Mbp Myelin basic protein in Mus musculus [P04370]

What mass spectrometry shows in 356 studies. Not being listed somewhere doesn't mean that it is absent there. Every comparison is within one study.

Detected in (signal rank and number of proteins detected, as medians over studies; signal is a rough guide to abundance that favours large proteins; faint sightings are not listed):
  spinal cord: rank 1 of 3300 (6 studies, 1 to 6)
  brainstem: rank 2 of 5000 (2 studies, 1 to 4)
  corpus callosum: rank 3 of 5100 (2 studies, 1 to 5)
  cerebellum: rank 5 of 3400 (13 studies, middle half 5 to 16)
  motor cortex: rank 4 of 2100 (1 study)
  dorsal root ganglion: rank 9 of 7900 (3 studies, 3 to 52)
  ventral tegmental area: rank 8 of 3200 (1 study)
  striatum: rank 10 of 4700 (11 studies, middle half 2 to 18)
  hypothalamus: rank 10 of 3600 (10 studies, middle half 4 to 14)
  brain: rank 13 of 4200 (45 studies, middle half 5 to 33)
  sciatic nerve: rank 17 of 6400 (5 studies, 12 to 38)
  circle of Willis: rank 14 of 4000 (1 study)
  cerebral microvessels: rank 11 of 2300 (1 study)
  ventral mesencephalon: rank 10 of 1500 (1 study)
  cerebral cortex: rank 19 of 4500 (15 studies, middle half 7 to 130)
  hippocampus: rank 20 of 4000 (48 studies, middle half 8 to 63)
  thalamus: rank 24 of 5200 (2 studies, 11 to 36)
  frontal cortex: rank 23 of 4200 (3 studies, 1 to 580)
  midbrain: rank 26 of 5100 (1 study)
  medial forebrain bundle: rank 15 of 1500 (1 study)
  caudate putamen: rank 16 of 1500 (1 study)
  forebrain: rank 30 of 4700 (2 studies, 16 to 45)
  hippocampal graft (Homo sapiens with Mus musculus): rank 39 of 7600 (1 study)
  cortex: rank 27 of 2500 (5 studies, 11 to 91)
  hippocampal CA pyramidal cell layer: rank 47 of 3800 (1 study)
  somatosensory cortex: rank 14 of 250 (1 study)
  nucleus accumbens: rank 36 of 1700 (4 studies, 5 to 67)
  prefrontal cortex: rank 77 of 5600 (4 studies, 46 to 1600)
  dentate gyrus: rank 76 of 3800 (2 studies, 54 to 97)
  cochlea: rank 50 of 1300 (1 study)
  inhibitory forebrain neurons: rank 86 of 3800 (1 study)
  paw skin: rank 130 of 6900 (2 studies, 110 to 140)
  forebrain excitatory neurons: rank 120 of 4700 (1 study)
  spinal cord macrophages: rank 180 of 8400 (1 study)
  microglia: rank 160 of 6000 (7 studies, 22 to 1300)
  dentate gyrus granule cell layer: rank 140 of 3700 (1 study)
  large intestine: rank 210 of 7300 (1 study)
  medial prefrontal cortex: rank 120 of 2400 (1 study)
  embryonic cerebral cortex: rank 190 of 5300 (1 study)
  flexor digitorum brevis muscle: rank 130 of 1700 (1 study)
  skeletal muscle endothelial cells: rank 95 of 810 (1 study)
  dorsal root ganglion macrophages: rank 150 of 1900 (1 study)
  subcutaneous adipose tissue: rank 270 of 6200 (2 studies, 170 to 370)
  brain endothelial cells: rank 220 of 3000 (3 studies, 73 to 790)
  subcutaneous white adipose tissue: rank 320 of 6100 (3 studies, 280 to 330)
  muscle: rank 320 of 3500 (1 study)
  gastrocnemius muscle: rank 320 of 3100 (6 studies, 82 to 480)
  cortical GFP-negative cells: rank 370 of 3900 (2 studies, 210 to 530)
  hippocampal slice culture: rank 260 of 1800 (1 study)
  suprachiasmatic nucleus: rank 240 of 1500 (1 study)
  soleus muscle: rank 420 of 4500 (6 studies, 95 to 540)
  adipose tissue: rank 630 of 6500 (1 study)
  quadriceps muscle: rank 440 of 3100 (3 studies, 190 to 680)
  tendon: rank 440 of 3000 (2 studies, 240 to 630)
  ear dermis: rank 360 of 2000 (1 study)
  gonadal adipose tissue: rank 740 of 6400 (1 study)
  back skin dermis: rank 460 of 1900 (1 study)
  trachea: rank 430 of 1300 (1 study)
  skeletal muscle: rank 740 of 3500 (14 studies, middle half 460 to 790)
  small mesenteric artery: rank 420 of 1100 (1 study)
  astrocytes: rank 1100 of 6800 (2 studies, 200 to 2000)
  middle cerebral artery: rank 450 of 1100 (1 study)
  triceps brachii muscle: rank 630 of 2000 (1 study)
  tibialis anterior muscle: rank 640 of 2000 (3 studies, 150 to 790)
  brown adipose tissue: rank 1000 of 4500 (10 studies, middle half 780 to 1200)
  right atrium: rank 1100 of 5500 (1 study)
  peripheral nerve: rank 850 of 2900 (1 study)
  mixed forebrain culture: rank 1000 of 3300 (1 study)
  bone marrow: rank 1400 of 5800 (2 studies, 300 to 2500)
  pancreatic ductal adenocarcinoma xenograft (Homo sapiens with Mus musculus): rank 1100 of 2800 (1 study)
  skeletal muscle fibers: rank 870 of 1800 (1 study)
  muscle-tendon junction: rank 1300 of 3400 (1 study)
  colon (Mus musculus with Citrobacter rodentium): rank 1700 of 4700 (1 study)
  skin: rank 1300 of 2600 (2 studies, 780 to 1900)
  bone marrow inflammatory monocytes: rank 2100 of 6700 (1 study)
  stomach: rank 2200 of 7400 (2 studies, 720 to 3700)
  diaphragm: rank 2100 of 6100 (1 study)
  cortico-hippocampal neurons: rank 1700 of 3800 (1 study)
  CD4+ T cells: rank 2100 of 6100 (5 studies, 1800 to 3600)
  pancreatic islets: rank 2000 of 5100 (2 studies, 910 to 3000)
  RAW264.7 cells: rank 1500 of 2800 (1 study)
  peritoneal macrophages: rank 2400 of 6800 (1 study)
  aorta: rank 1800 of 4000 (2 studies, 1400 to 2200)
  reticulocytes: rank 1300 of 2000 (1 study)
  spleen T cells: rank 1700 of 3300 (1 study)
  small cell lung cancer cells: rank 2300 of 5700 (1 study)
  colon: rank 1800 of 3300 (2 studies, 620 to 2900)
  forepaw: rank 1800 of 3500 (1 study)
  lung: rank 2500 of 6300 (9 studies, middle half 1200 to 4200)
  CD8+ T cells: rank 2700 of 6900 (6 studies, 1300 to 4000)
  lung tumor: rank 2100 of 4400 (1 study)
  cerebrospinal fluid: rank 1800 of 2800 (1 study)
  liver-recruited macrophages: rank 2300 of 4600 (1 study)
  Paneth cells (Mus musculus with Salmonella enterica): rank 2400 of 4600 (1 study)
  cecum: rank 2300 of 4200 (1 study)
  CGR8 cells: rank 3000 of 6000 (1 study)
  Paneth cells: rank 2600 of 4600 (1 study)
  IMG microglial cells: rank 3400 of 7300 (1 study)
  T cells: rank 3300 of 6800 (2 studies, 3000 to 3600)
  mast cells: rank 3300 of 6600 (1 study)
  γδT17 cells: rank 3200 of 6100 (1 study)
  blood myeloid cells: rank 3200 of 6000 (1 study)
  MIN6 cells: rank 3800 of 8300 (1 study)
  activated splenocytes: rank 3100 of 5000 (1 study)
  thoracic aorta: rank 4000 of 7900 (1 study)
  bone marrow-derived macrophages: rank 3800 of 7100 (2 studies, 3400 to 4100)
  blood progenitor cells: rank 4100 of 8300 (1 study)
  cytotoxic T cells: rank 3600 of 6000 (1 study)
  hematopoietic stem cells: rank 3400 of 5100 (2 studies, 820 to 5900)
  splenic red pulp macrophages: rank 3900 of 6400 (1 study)
  lymph node T cells: rank 4200 of 7000 (1 study)
  B16-F10 cells: rank 4600 of 7400 (1 study)
  pancreatic cancer cells: rank 4700 of 7100 (1 study)
  visceral adipose tissue: rank 5300 of 8700 (1 study)
  hippocampal neurons: rank 5100 of 8000 (1 study)
  pancreas: rank 5300 of 7900 (1 study)
  activated B cells: rank 5300 of 7800 (2 studies, 4900 to 5700)
  spleen: rank 5700 of 8700 (2 studies, 5700 to 5800)

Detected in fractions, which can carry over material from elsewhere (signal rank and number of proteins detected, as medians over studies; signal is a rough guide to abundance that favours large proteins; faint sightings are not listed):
  spinal cord, insoluble fraction: rank 2 of 3800 (1 study)
  synaptosomes: rank 2 of 2300 (2 studies, 1 to 3)
  inferior colliculus, synaptosome-enriched P2 fraction: rank 3 of 4700 (1 study)
  cerebellum, synaptic membranes: rank 3 of 3000 (1 study)
  sciatic nerve, myelin: rank 2 of 1000 (1 study)
  brain, myelin: rank 2 of 640 (5 studies, 1 to 3)
  brain and spinal cord, myelin: rank 6 of 4400 (1 study)
  cerebral cortex, synaptic fraction: rank 4 of 1700 (1 study)
  hippocampus, synaptic membranes: rank 6 of 2900 (1 study)
  hippocampus, P2 membrane fraction: rank 6 of 2900 (1 study)
  striatum, synaptic membranes: rank 7 of 2700 (2 studies, 1 to 13)
  hippocampus, plaque penumbra 1: rank 5 of 360 (1 study)
  brain, pericentric heterochromatin: rank 17 of 2800 (1 study)
  frontal cortex, synaptosomes: rank 17 of 2800 (1 study)
  cerebral cortex, synaptoneurosomes: rank 24 of 5500 (2 studies, 8 to 41)
  hippocampus, plaque penumbra 2: rank 7 of 440 (1 study)
  brain, nucleus: rank 15 of 1600 (2 studies, 8 to 22)
  tail tendon, soluble fraction: rank 22 of 2600 (1 study)
  brain, synaptoneurosomes: rank 33 of 4300 (1 study)
  brain, synaptosomes: rank 25 of 1800 (1 study)
  tail tendon, high salt/SDS extract: rank 21 of 1100 (1 study)
  striatum, synaptosomes: rank 61 of 7800 (1 study)
  prefrontal cortex, synaptic membranes: rank 41 of 3100 (1 study)
  brain, synaptic vesicles: rank 44 of 3100 (1 study)
  hippocampus, senile plaques: rank 14 of 250 (1 study)
  hippocampus, cytosol: rank 89 of 7800 (1 study)
  striatum, crude synaptosomes: rank 31 of 830 (1 study)
  forebrain, integral membranes: rank 59 of 1900 (1 study)
  cerebral cortex, cytosol: rank 120 of 8200 (1 study)
  hippocampus, synaptosomes: rank 96 of 3900 (6 studies, 4 to 470)
  cerebral cortex, synaptic membranes: rank 53 of 1100 (1 study)
  brain, mitochondria: rank 79 of 2400 (3 studies, 21 to 130)
  hippocampus, soluble fraction: rank 64 of 1500 (1 study)
  brain microvessels, microvascular fragments: rank 160 of 9100 (1 study)
  bone marrow, membranes: rank 180 of 8500 (1 study)
  brain, extracellular vesicles: rank 80 of 1700 (4 studies, 76 to 270)
  cerebral cortex, synaptosomes: rank 160 of 6400 (2 studies, 30 to 300)
  brain, mitochondrial-derived vesicles: rank 40 of 330 (1 study)
  brain, peptide fraction (molecular weight cut-off filtrate): rank 71 of 630 (1 study)
  hippocampus, autophagic vesicles: rank 200 of 1800 (1 study)
  brain, RNA-bound proteins (XRNAX): rank 130 of 670 (1 study)
  skeletal muscle, integral membranes: rank 170 of 1100 (1 study)
  brain, amyloid plaques: rank 140 of 610 (1 study)
  lung, nuclear extract: rank 510 of 7400 (1 study)
  B16-F10 cells, protein aggregates: rank 260 of 1400 (1 study)
  skeletal muscle, insoluble fraction: rank 310 of 1800 (1 study)
  brain, membranes: rank 500 of 3700 (4 studies, 2 to 1100)
  brown adipose tissue, mitochondria: rank 560 of 4300 (1 study)
  RAW264.7 cells, phagosomes: rank 490 of 2800 (1 study)
  hippocampus, FACS-sorted mossy fiber synaptosomes: rank 540 of 2400 (1 study)
  heart left ventricle, soluble fraction: rank 880 of 3800 (1 study)

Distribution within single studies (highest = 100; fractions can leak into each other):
  cerebellum 100, telencephalon 59, heart 22, lung 21, down to spleen 15
  brain 100, kidney 7, liver 5
  microglia 100, cultured microglia 1
  cerebellum 100, hippocampus 17, cerebral cortex 4
  brain 100, large intestine 18, subcutaneous white adipose tissue 14, stomach 10, down to lung 5
  sciatic nerve 100, dorsal root ganglion 63, dorsal spinal cord 49, paw skin 21

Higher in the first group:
  primary B cells from mouse lymph nodes, activated in culture; rapamycin vs no rapamycin, both with anti-IgM + anti-CD40 + IL-4: 3× (n=3)
  B cells purified from lymph nodes of adult C57BL/6 mice; anti-IgM (40 h) vs naive: 2.1× (n=3)
  B cells purified from lymph nodes of adult C57BL/6 mice; anti-IgM + anti-CD40 (40 h) vs naive: 2.4× (n=3)
  B cells purified from lymph nodes of adult C57BL/6 mice; anti-IgM + anti-CD40 + IL-4 (40 h) vs naive: 1.7× (n=3)
  bone marrow-derived macrophages from mice; LPS (24 h) vs untreated, wild type: 5.7× (n=3)
  brain of C57BL/6J mice; 4 weeks vs 1 week of age: 100× (n=9)
  crude synaptic vesicle fraction from brains of mice; 3 months vs 1 month old, wild type: 2× (n=3)
  brain of adult male C57BL/6 mice; repetitive mild closed head injury with vehicle vs naive uninjured: 1.6× (n=4)
  primary cortico-hippocampal neurons from Atg16l1flox:CAG-CreTmx mice cultured in vitro; Atg16l1 knockout (tamoxifen) vs wild type (ethanol): 7.4× (n=3)
  in vitro activated cytotoxic T lymphocytes from mouse, maintained in IL-2; Usp30 knockout vs wild type, IL-2 maintained: 3× (n=4)
  in vitro activated cytotoxic T lymphocytes from mouse, maintained in IL-2; Usp30 knockout vs wild type, both restimulated with anti-CD3 for 4.5 h: 1.8× (n=4)
  in vitro activated cytotoxic T lymphocytes from mouse, maintained in IL-2; Usp30 knockout vs wild type, both restimulated with anti-CD3 for 4.5 h plus cycloheximide: 3.3× (n=4)
  quiescent primary lung fibroblasts from mice, grown to confluence in culture; 450 mOsm/l medium vs 350 mOsm/l control, both at 37 °C: 1.4× (n=2)
  cultured primary mouse mast cells; IL-4 vs untreated: 2.8× (n=4)
  cultured primary mouse mast cells; IgE and IL-4 vs untreated: 2.8× (n=4)
  cultured primary mouse mast cells; IL-4 and IL-33 vs untreated: 2.1× (n=4)
  cultured primary mouse mast cells; IgE, IL-4 and IL-33 vs untreated: 2× (n=4)
  allograft tumors of mouse melanoma cells grown in C57BL/6 mice; Ndufs4 knockout vs non-targeting control: 1.7× (n=4)
  right ventricle of mice; Pkp2 conditional knockout vs control: 1.4× (n=5)
  sciatic nerve of C57BL/6J mice; 14-week-old vs 4-week-old females: 1.9× (n=3)
  back skin of mice; old vs young: 1.8× (n=4)

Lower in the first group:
  splenic CD23+ B cells from mice, purified and stimulated in vitro; TLR9 ligand added vs none, in wild-type B cells stimulated with anti-IgM and anti-CD40: 3.4× (n=4)
  splenic CD23+ B cells from mice, purified and stimulated in vitro; TLR9 ligand added vs none, in Rock1 knockout B cells stimulated with anti-IgM and anti-CD40: 3.6× (n=4)
  membrane fraction of bone marrow cells from INR leukemic mice cultured ex vivo; methyl beta-cyclodextrin (6 h) vs vehicle: 1.9× (n=3)
  myelin purified from brains of mice; Fa2h knockout vs wild type, at 13 months of age: 1.3× (n=3)
  cerebellum of 10-day-old mice; Pex2 knockout vs control: 3.1× (n=5)
  cerebral cortex of 10-day-old mice; Pex2 knockout vs control: 5.1× (n=5)
  cochleae of male BALB/c mice vs cochleae of adult male BALB/c mice; neonatal vs normal-hearing adult: 38× (n=3)
  cultured primary cortical neurons from mouse embryos (DIV7); glutamate (30 min) vs untreated: 4.3× (n=3)
  cultured primary cortical neurons from mouse embryos (DIV7); glutamate (240 min) vs untreated: 7.5× (n=3)
  in vitro activated cytotoxic T lymphocytes from mouse, maintained in IL-2; cycloheximide vs none, during 4.5 h anti-CD3 restimulation, wild type: 2.1× (n=4)
  organotypic hippocampal slice cultures from C57BL/6 mouse pups; Sindbis-eGFP vector (72 h) vs PBS injection: 1.6× (n=6)
  mini-gut organoids grown from mouse Lgr5+ intestinal stem cells in Matrigel; differentiated enterocyte-like state (Wnt inhibition with IWP-2) vs crypt-like state (Wnt stimulation with CHIR99021): 1.7× (n=3)
  mini-gut organoids grown in Matrigel from mouse Lgr5+ intestinal stem cells; differentiated (Wnt inhibition, IWP-2) vs crypt-like (Wnt stimulation, CHIR99021): 1.6× (n=3)
  paw skin (dermis and epidermis) of C57BL/6J mice; 14-week-old vs 4-week-old females: 2.1× (n=4)
  primary hepatocytes isolated from liver of adult male C57BL/6NTac mice and 2D-cultured vs liver of adult male C57BL/6NTac mice; 24 h 2D culture of primary hepatocytes vs whole liver: quantified only in Liver (n=8)
  phagosomes isolated from RAW264.7 mouse macrophages; IFN-γ activation vs resting: 2.1× (n=3)
  sciatic nerve of 4-week-old male mice; spared nerve injury vs sham surgery, 14 days after: 1.5× (n=6)
  sciatic nerve tissue of adult mice; low-pain neuromas vs uninjured intact nerves: 1.4× (n=6)
  sciatic nerve tissue of adult mice; high-pain neuromas vs uninjured intact nerves: 1.4× (n=6)
  back skin of adult mice; imiquimod with vehicle gel vs vehicle gel only: 1.5× (n=6)
  in vitro-expanded IL-17-producing γδ T cells from mouse lymph nodes; IL-1β and IL-23 (psoriatic) vs IL-7 alone (homeostatic): 1.6× (n=12)

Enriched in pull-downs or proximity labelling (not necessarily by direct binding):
  anti-FLAG pull-downs from hippocampus of P150 mice; PSD95-FLAG pull-down vs no-FLAG control: 7.7× (n=3)

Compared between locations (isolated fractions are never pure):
  Mus musculus; isolated brain endothelial cells vs full brain tissue: 8.9× lower (n=4)
  Mus musculus; GFP-positive interneurons vs GFP-negative cells, both sham: 1.5× lower (n=6)
  Mus musculus; dentate gyrus granule cells vs CA pyramidal cells: 1.9× lower (n=2)
  Mus musculus; kidney vs brain: 16× lower (n=2)
  Mus musculus; kidney vs brain: 15× lower (n=2)
  Mus musculus nuclear extract; kidney vs liver, ZT4: quantified only in Kidney ZT4 (n=3)
  Mus musculus; liver vs brain: 19× lower (n=2)
  Mus musculus; liver vs brain: 18× lower (n=2)
  Mus musculus nuclear extract; lung vs liver, ZT7: quantified only in Lung ZT7 (n=3)
  Mus musculus; telencephalon vs cerebellum: 1.7× lower (n=4)

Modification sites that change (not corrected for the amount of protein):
  S144 phosphorylation (P04370): brain (anterior left hemisphere) of mice; P301S (PS19) tauopathy model vs wild type: 2.3× lower (n=4)
  S151 phosphorylation (P04370): brain (anterior left hemisphere) of mice; P301S (PS19) tauopathy model vs wild type: 2.1× lower (n=4)
  S16 phosphorylation (P04370): isolated pancreatic islets of mice; norepinephrine (30 min) vs untreated: 3.5× higher (n=3)
  S192 phosphorylation (P04370): hippocampus of adult male C57BL/6N mice; pilocarpine-induced status epilepticus vs mock treatment, both 4 h after, diazepam given to both: 1.3× higher (n=4)
  S43 phosphorylation (P04370): cultured hippocampal neurons from mouse embryos (DIV21); high KCl (56 mM, 5 min) vs low KCl (5.6 mM, 5 min): 1.4× higher (n=4)
  S96 phosphorylation (P04370): quiescent primary lung fibroblasts from mice, grown to confluence in culture; 450 mOsm/l medium vs 350 mOsm/l control, both at 37 °C: 1.7× higher (n=2)
  T196+S201 phosphorylation (P04370): cortex of 4-6 week-old mice; TrkC D240A;D242A knock-in vs wild type: 1.3× higher (n=4)